# magi-1 – MAGI (Membrane Associated Guanylate kinase Inverted) homolog, Caenorhabditis elegans

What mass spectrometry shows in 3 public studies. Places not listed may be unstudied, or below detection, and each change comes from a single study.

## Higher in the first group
• day 6 vs day 0, wild type — insoluble protein aggregates from Caenorhabditis elegans — 2.6x (n=3)
• ufd-3 mutant vs wild type — whole Caenorhabditis elegans worms — 3.5x (n=3)

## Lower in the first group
• day 15 vs day 1 of adulthood, wild type — whole adult C. elegans worms — 19x (n=4)